RHOB – Rho-related GTP-binding protein RhoB, Homo sapiens [P62745] (entries 1 to 263 of 526)

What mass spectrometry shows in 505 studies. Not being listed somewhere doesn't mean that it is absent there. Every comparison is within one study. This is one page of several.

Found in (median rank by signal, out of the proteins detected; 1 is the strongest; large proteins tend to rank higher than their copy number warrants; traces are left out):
- brain organoids (Homo sapiens with Oropouche virus) [#180 of 5200 (1 study)]
- perirhinal cortex [#250 of 4900 (1 study)]
- entorhinal cortex [#300 of 4800 (1 study)]
- brainstem [#280 of 4000 (1 study)]
- substantia nigra [#340 of 4800 (3 studies, 320 to 1200)]
- iPSC-derived midbrain dopaminergic neurons [#410 of 6800 (2 studies, 350 to 460)]
- temporal cortex [#370 of 4800 (2 studies, 340 to 390)]
- medulla oblongata [#330 of 2900 (1 study)]
- CA1 region of hippocampus [#460 of 5300 (1 study)]
- cerebral cortex [#470 of 5500 (5 studies, 170 to 590)]
- temporal lobe [#400 of 3800 (1 study)]
- iPSC-derived dopaminergic neurons [#690 of 8800 (1 study)]
- parietal cortex [#470 of 3700 (1 study)]
- brain [#530 of 4300 (4 studies, 220 to 1600)]
- hippocampus [#530 of 4100 (4 studies, 460 to 610)]
- frontal cortex [#520 of 3700 (5 studies, 470 to 590)]
- mammary xenograft tumor (Homo sapiens with Mus musculus) [#780 of 8100 (1 study)]
- anterior lens capsule [#650 of 5500 (1 study)]
- articular chondrocytes [#770 of 7200 (1 study)]
- occipital cortex [#560 of 3800 (1 study)]
- motor cortex [#540 of 3000 (1 study)]
- white matter [#450 of 2000 (6 studies, 170 to 960)]
- anus [#530 of 2600 (1 study)]
- myocardium [#850 of 6000 (1 study)]
- iPSC-derived neurons [#890 of 6600 (3 studies, 500 to 2000)]
- induced neurons [#870 of 5900 (5 studies, 610 to 3700)]
- cerebellum [#700 of 3700 (5 studies, 280 to 1000)]
- tonsil [#550 of 2200 (1 study)]
- dorsolateral prefrontal cortex [#650 of 2800 (1 study)]
- cerebellar cortex [#470 of 1500 (1 study)]
- endometrium [#780 of 4000 (1 study)]
- brain parenchyma [#300 of 570 (1 study)]
- dentate gyrus [#900 of 4900 (1 study)]
- fibroblasts (Homo sapiens with Human betaherpesvirus 5) [#1100 of 6900 (1 study)]
- glioblastoma [#1100 of 6400 (3 studies, 850 to 3500)]
- Purkinje cells [#820 of 3400 (1 study)]
- semen [#620 of 1800 (1 study)]
- blood outgrowth endothelial cells [#1300 of 8300 (1 study)]
- appendix [#660 of 2000 (1 study)]
- skin [#1100 of 5200 (3 studies, 150 to 3100)]
- cortical organoids [#1100 of 4900 (3 studies, 530 to 2200)]
- sensorimotor cortex [#900 of 3200 (1 study)]
- endothelial colony forming cells [#1500 of 8300 (1 study)]
- HFFF-TERT fibroblasts (Homo sapiens with human cytomegalovirus) [#1300 of 5800 (1 study)]
- middle temporal gyrus [#970 of 3200 (1 study)]
- BJ fibroblasts [#850 of 2500 (1 study)]
- thoracic aorta [#1400 of 6800 (1 study)]
- decidua [#790 of 1900 (1 study)]
- high-grade glioma [#1100 of 3500 (2 studies, 670 to 1500)]
- olfactory bulb [#1000 of 3000 (2 studies, 570 to 1500)]
- MO3.13 cells [#790 of 1700 (1 study)]
- premotor cortex [#1200 of 3700 (1 study)]
- cardiac endothelial cells [#2000 of 8400 (1 study)]
- medulloblastoma [#1900 of 7700 (2 studies, 1300 to 2600)]
- umbilical vein endothelial cells [#1700 of 5900 (3 studies, 230 to 3400)]
- skeletal muscle [#1300 of 3300 (2 studies, 1100 to 1500)]
- HUVEC [#1800 of 6500 (5 studies, 1400 to 4800)]
- seminal vesicle [#970 of 1800 (1 study)]
- meninges [#1200 of 2800 (2 studies, 1100 to 1300)]
- BE(2)-C cells [#1700 of 5400 (2 studies, 1600 to 1800)]
- cerebral organoids [#1800 of 5700 (6 studies, 750 to 3300)]
- LNCaP cells [#2000 of 7400 (2 studies, 1900 to 2100)]
- thyroid [#1100 of 2200 (1 study)]
- chorionic villi [#910 of 1500 (1 study)]
- olfactory mucosa [#1400 of 3300 (1 study)]
- HepG2 cells [#2000 of 7200 (15 studies, middle half 1800 to 2300)]
- SK-BR-3 cells [#1800 of 5600 (3 studies, 1600 to 2800)]
- cortical neurons [#1100 of 2200 (1 study)]
- proximal tubular epithelial cells [#2000 of 6400 (1 study)]
- HBLAK cells [#1200 of 2400 (1 study)]
- H4 neuroglioma cells [#1500 of 3500 (1 study)]
- amygdala [#1000 of 1700 (1 study)]
- muscle-tendon tissue [#1400 of 3000 (1 study)]
- liver endothelial cells [#2300 of 8400 (1 study)]
- retina [#1600 of 4100 (2 studies, 660 to 2500)]
- coronary artery endothelial cells [#1700 of 4800 (1 study)]
- MCF7-TR cells [#1400 of 3100 (1 study)]
- prostate [#1700 of 4700 (2 studies, 370 to 3100)]
- THP-1 macrophages (Homo sapiens with Vaccinia virus) [#2200 of 7200 (1 study)]
- MCF-7 cells [#2100 of 6400 (15 studies, middle half 1300 to 2600)]
- placental villi [#1500 of 3200 (1 study)]
- MDA-MB-231 cells [#2600 of 9300 (5 studies, 1300 to 6100)]
- ReN-derived astrocytes [#1300 of 2300 (1 study)]
- RCC4 cells [#2100 of 6300 (1 study)]
- iPSC-derived midbrain progenitor cells [#2200 of 6700 (1 study)]
- aortic endothelial cells [#2100 of 6100 (2 studies, 1700 to 2500)]
- induced hepatocytes [#2100 of 5900 (1 study)]
- prefrontal cortex [#1100 of 1600 (3 studies, 490 to 1200)]
- HFFF-TERT fibroblasts (Homo sapiens with Vaccinia virus) [#2300 of 6900 (2 studies, 2100 to 2400)]
- SK-MEL-28 cells [#2800 of 11000 (1 study)]
- iPSC-derived cortical neurons [#2000 of 5500 (2 studies, 1700 to 2400)]
- C3A cells [#1600 of 3400 (1 study)]
- brain endothelial cells [#2500 of 8500 (1 study)]
- endothelial cells [#1800 of 4300 (1 study)]
- lung endothelial cells [#2600 of 8500 (1 study)]
- differentiated neurons [#1600 of 3200 (1 study)]
- HFFF-TERT fibroblasts [#2300 of 6900 (2 studies, 1900 to 2800)]
- SK-N-BE(2) cells [#2300 of 6600 (2 studies, 2100 to 2500)]
- neural stem cells [#2600 of 8400 (2 studies, 2200 to 3000)]
- Merkel cell carcinoma xenograft tumor (Homo sapiens with Mus musculus) [#2900 of 11000 (1 study)]
- SW480 cells [#2400 of 6900 (7 studies, 930 to 4100)]
- medulloblastoma tumor [#2600 of 8300 (1 study)]
- DLD-1 cells [#2600 of 7800 (4 studies, 1400 to 5300)]
- differentiated neural progenitor cells [#2200 of 5900 (1 study)]
- aortic valve [#1800 of 3800 (1 study)]
- brain microvascular endothelial cells [#2100 of 4900 (5 studies, 1700 to 2500)]
- T cells [#2000 of 4400 (1 study)]
- primary hepatocytes [#2100 of 4900 (3 studies, 1100 to 2100)]
- hTERT RPE-1 cells [#2700 of 7800 (2 studies, 760 to 4600)]
- ovary [#1800 of 3600 (2 studies, 600 to 3100)]
- meningioma [#1400 of 2100 (1 study)]
- pheochromocytoma cells [#1800 of 3600 (1 study)]
- trigeminal ganglion [#1500 of 2300 (1 study)]
- KYSE-270 cells [#2800 of 8300 (1 study)]
- Ewing sarcoma cells [#2600 of 7300 (1 study)]
- pluripotent stem cell-derived neurons [#2000 of 4100 (1 study)]
- HFFF-TERT fibroblasts (Homo sapiens with Human betaherpesvirus 5) [#2600 of 7000 (2 studies, 2100 to 3100)]
- neural progenitor cells [#2700 of 7500 (2 studies, 2400 to 3000)]
- kidney cortex [#2500 of 6200 (1 study)]
- neuroepithelial stem cells [#1800 of 3200 (1 study)]
- iPSC-derived neuronal cells [#2700 of 7600 (1 study)]
- OPM-2 cells [#2800 of 8100 (1 study)]
- Calu-3 cells (Homo sapiens with Severe acute respiratory syndrome coronavirus 2) [#2700 of 7500 (2 studies, 2200 to 3300)]
- embryoid bodies [#2700 of 7200 (1 study)]
- kidney endothelial cells [#2900 of 8500 (1 study)]
- pancreas [#2500 of 6200 (1 study)]
- internal thoracic artery endothelial cells [#1800 of 3000 (1 study)]
- VM-Cub-1 cells [#1600 of 2400 (1 study)]
- HepaRG cells [#1600 of 2400 (1 study)]
- WI-38 cells [#1700 of 2500 (1 study)]
- adrenal gland [#2300 of 4900 (2 studies, 1200 to 3400)]
- placental villi (Homo sapiens with Zika virus) [#1900 of 3200 (1 study)]
- SK-N-BE(2) cells (Homo sapiens with Human alphaherpesvirus 3) [#2500 of 5600 (1 study)]
- neuroblastoma cells [#2100 of 3800 (1 study)]
- heart [#1900 of 3100 (2 studies, 970 to 2800)]
- hepatocyte spheroids [#2000 of 3700 (1 study)]
- synovial membrane [#2800 of 7000 (1 study)]
- urinary bladder [#1900 of 3100 (2 studies, 910 to 2800)]
- colon submucosa/wall [#1900 of 3000 (1 study)]
- liver [#2400 of 4900 (12 studies, middle half 1900 to 2800)]
- colon [#2300 of 4600 (2 studies, 620 to 4100)]
- MCF7 and T47D cells [#3000 of 7400 (1 study)]
- amniotic fluid cells [#1800 of 2700 (1 study)]
- SCC-25 cells [#2000 of 3300 (1 study)]
- QBI-293 cells [#2900 of 7000 (1 study)]
- A549-ACE2 cells [#2600 of 5700 (1 study)]
- brainstem organoids [#1900 of 3000 (1 study)]
- lung [#3000 of 7300 (4 studies, 1100 to 4800)]
- A549-ACE2 cells (Homo sapiens with Severe acute respiratory syndrome-related coronavirus) [#2700 of 5700 (1 study)]
- placenta barrier model [#3000 of 7000 (1 study)]
- craniopharyngioma [#2200 of 3600 (1 study)]
- iPSC-derived cardiomyocytes [#3800 of 11000 (1 study)]
- COR-L24 cells [#3400 of 8500 (1 study)]
- renal proximal tubular epithelial cells [#3200 of 7500 (1 study)]
- hepatocytes [#2500 of 4800 (4 studies, 1900 to 3400)]
- Huh7 cells [#3200 of 7600 (7 studies, 1900 to 5000)]
- MRC-5 cells (Homo sapiens with Simian adenovirus Y25 with Severe acute respiratory syndrome coronavirus 2) [#2800 of 5900 (1 study)]
- Calu-3 cells [#3200 of 7400 (2 studies, 2900 to 3500)]
- LGG275 astrocytoma cells [#2700 of 5300 (1 study)]
- bone marrow mesenchymal stromal cells [#2600 of 4800 (2 studies, 2200 to 3000)]
- renal proximal tubular epithelial cells (Homo sapiens with BK polyomavirus) [#3200 of 7500 (1 study)]
- iPSC-derived neural cells [#3400 of 8300 (1 study)]
- liver sinusoidal endothelial cells [#3100 of 6800 (1 study)]
- granulosa cells [#2900 of 5700 (1 study)]
- SK-N-BE(2)-C cells [#2600 of 4700 (1 study)]
- SK-MEL-147 cells [#3400 of 8000 (1 study)]
- HLE-B3 cells [#2600 of 4600 (1 study)]
- PSN1 cells [#3600 of 8900 (1 study)]
- mature monocyte-derived dendritic cells (Homo sapiens with human herpesvirus 2) [#2400 of 3800 (1 study)]
- MelJuSo cells [#3100 of 6700 (1 study)]
- fibroblasts [#3300 of 7300 (3 studies, 640 to 3500)]
- cartilage chondrocytes [#2100 of 3100 (1 study)]
- lung microvascular endothelial cells [#2600 of 4600 (1 study)]
- organotypic epidermis [#3200 of 6700 (1 study)]
- HEK293 cells [#3300 of 7100 (24 studies, middle half 2400 to 4300)]
- retinal pigment epithelium [#3300 of 7100 (1 study)]
- fibroblasts (Homo sapiens with human cytomegalovirus) [#3200 of 6600 (1 study)]
- NCI-H660 cells [#3900 of 9500 (1 study)]
- LX-2 cells [#3400 of 7300 (2 studies, 2600 to 4200)]
- A549-ACE2 cells (Homo sapiens with Severe acute respiratory syndrome coronavirus 2) [#3000 of 5700 (1 study)]
- coronary artery smooth muscle cells [#2500 of 3800 (1 study)]
- fibroblasts (Homo sapiens with Murine respirovirus) [#3500 of 7300 (1 study)]
- DU145 cells [#3200 of 6200 (2 studies, 2600 to 3800)]
- Hep3B2.1-7 cells [#3300 of 6600 (1 study)]
- monocyte-derived mature dendritic cells (Homo sapiens with Human alphaherpesvirus 1) [#2600 of 3900 (1 study)]
- HEK293T cells [#3500 of 7300 (11 studies, middle half 2700 to 4000)]
- right atrial appendage [#2600 of 3900 (1 study)]
- MRC-5 cells [#3200 of 5900 (1 study)]
- A673 cells [#3200 of 5900 (2 studies, 3000 to 3300)]
- MFM223 and MDA-MB-231 cells [#3400 of 6900 (1 study)]
- A549 cells (Homo sapiens with Influenza A virus) [#3900 of 8800 (2 studies, 3200 to 4600)]
- femoral artery [#2500 of 3600 (1 study)]
- cholangiocytes [#3600 of 7500 (1 study)]
- pericytes (Homo sapiens with Severe acute respiratory syndrome coronavirus 2) [#3400 of 6500 (1 study)]
- LM3 cells [#3100 of 5300 (1 study)]
- BT-549 cells [#3700 of 7500 (1 study)]
- midbrain organoids [#3400 of 6300 (1 study)]
- ovarian clear cell carcinoma cells [#3400 of 6100 (1 study)]
- Flp-In 293 cells [#3800 of 7700 (1 study)]
- left atrium [#3200 of 5300 (1 study)]
- NB1 cells [#4000 of 8300 (2 studies, 3800 to 4100)]
- NCI-H1568 cells [#3700 of 7200 (1 study)]
- cultured adipocytes [#3400 of 6000 (1 study)]
- LPS141 cells [#3600 of 6600 (1 study)]
- kidney tubular epithelial cells [#4300 of 9200 (1 study)]
- cancer cell lines [#3800 of 7300 (1 study)]
- pancreatic duct-like organoids [#3200 of 5200 (2 studies, 2400 to 4000)]
- colorectal tumor [#4500 of 10000 (1 study)]
- right atrium [#3200 of 5200 (2 studies, 3200 to 3300)]
- ovarian carcinoma [#3000 of 4400 (1 study)]
- BJ-5ta cells [#3600 of 6400 (1 study)]
- TT cells [#4100 of 8100 (1 study)]
- U251 cells [#3400 of 5700 (2 studies, 2000 to 4800)]
- pericytes (Homo sapiens with Human immunodeficiency virus 1 with Severe acute respiratory syndrome coronavirus 2) [#3600 of 6500 (1 study)]
- dermal fibroblasts [#3500 of 6200 (4 studies, 220 to 3800)]
- A549-hACE2 cells (Homo sapiens with Severe acute respiratory syndrome coronavirus 2) [#3700 of 6700 (1 study)]
- melanoma [#3500 of 6100 (2 studies, 3100 to 4000)]
- heart left ventricle [#3300 of 5300 (2 studies, 1600 to 5000)]
- 1BR3-hTERT cells [#3900 of 7400 (1 study)]
- interventricular septum [#3400 of 5400 (1 study)]
- lentoid bodies [#4300 of 8700 (1 study)]
- HPAC cells [#3600 of 6100 (1 study)]
- AGS cells [#3300 of 5300 (3 studies, 2800 to 4600)]
- aortic smooth muscle cells [#3400 of 5300 (1 study)]
- A375 cells [#3800 of 6800 (3 studies, 2100 to 3900)]
- skull [#3300 of 5100 (1 study)]
- T47D cells [#3500 of 5700 (2 studies, 3400 to 3700)]
- A549-hACE2 cells [#3800 of 6700 (1 study)]
- left ventricle [#3600 of 6100 (2 studies, 3200 to 4100)]
- Caco-2 cells [#4000 of 7400 (1 study)]
- A549 cells [#4000 of 7400 (12 studies, middle half 3600 to 4200)]
- MCF10A cells [#4000 of 7200 (3 studies, 3400 to 5000)]
- soleus muscle [#3600 of 5800 (1 study)]
- SUM159PT cells [#3700 of 6000 (2 studies, 3600 to 3700)]
- Jurkat cells [#4100 of 7500 (1 study)]
- SH-SY5Y cells [#4100 of 7500 (8 studies, middle half 3200 to 4500)]
- U2OS cells [#4100 of 7400 (7 studies, 2300 to 5900)]
- skin organoid epidermis [#4000 of 7100 (1 study)]
- pancreatic islets [#4000 of 6900 (1 study)]
- Caco-2 cells (Homo sapiens with Severe acute respiratory syndrome coronavirus 2) [#4200 of 7400 (1 study)]
- SK-MEL-2 cells [#4400 of 8000 (1 study)]
- valve interstitial cells [#4200 of 7600 (1 study)]
- exocrine pancreas [#4000 of 6700 (1 study)]
- sperm [#3500 of 5000 (3 studies, 710 to 4000)]
- HEK293 Flp-In cells [#4500 of 8400 (1 study)]
- NCI-H2030 cells [#4400 of 7900 (1 study)]
- pericytes [#4000 of 6500 (1 study)]
- OVCAR-8 cells [#3900 of 6000 (1 study)]
- induced pluripotent stem cells [#4300 of 7500 (4 studies, 3300 to 5100)]
- lung adenocarcinoma cells [#4200 of 7100 (2 studies, 3200 to 5200)]
- mesenchymal stem cells [#4300 of 7500 (1 study)]
- head and neck squamous cell carcinoma tumor [#4800 of 9200 (1 study)]
- 1321N1 cells [#5200 of 11000 (1 study)]
- MIA PaCa-2 cells [#3900 of 6000 (4 studies, 1200 to 5100)]
- SU.86.86 cells [#4500 of 7900 (1 study)]
- foreskin fibroblasts [#4300 of 7200 (1 study)]
- synovial fibroblasts [#3900 of 6000 (1 study)]
- HCT116 cells [#4400 of 7400 (7 studies, 3000 to 6600)]
- SW620 cells [#4400 of 7200 (2 studies, 4300 to 4500)]
- prostate cancer cells [#4700 of 8400 (2 studies, 3000 to 6400)]
- skin tumor [#4200 of 6500 (1 study)]
- A549 cells (Homo sapiens with Simian adenovirus Y25 with Severe acute respiratory syndrome coronavirus 2) [#4100 of 6400 (1 study)]
- MD55A3 cells [#4600 of 7700 (1 study)]